## Drosophila melanogaster CG9705 (Cold shock domain-containing protein CG9705)

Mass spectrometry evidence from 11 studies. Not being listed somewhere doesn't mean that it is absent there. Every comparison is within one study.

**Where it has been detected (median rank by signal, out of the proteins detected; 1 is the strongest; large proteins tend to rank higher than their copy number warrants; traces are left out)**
testis [#1000 of 5700 (1 study)]
preblastoderm embryo extract [#720 of 2500 (1 study)]
S2 cells (Drosophila melanogaster with Cricket paralysis virus) [#550 of 1400 (1 study)]
S2 cells [#630 of 1400 (1 study)]
S2R+ cells [#1300 of 4200 (1 study)]
head [#1500 of 5300 (3 studies, 1400 to 1900)]
larva [#1500 of 5100 (2 studies, 1500 to 1600)]
whole body [#1600 of 4900 (2 studies, 1300 to 1800)]
prepupa [#1900 of 6900 (1 study)]

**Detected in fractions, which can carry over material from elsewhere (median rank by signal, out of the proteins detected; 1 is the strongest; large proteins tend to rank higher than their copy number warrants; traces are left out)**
L2-4 cells, cytoplasm [#280 of 3300 (1 study)]
L2-4 cells, membranes [#520 of 3900 (1 study)]
L2-4 cells, soluble nuclear extract [#580 of 3800 (1 study)]
L2-4 cells, chromatin [#640 of 3400 (1 study)]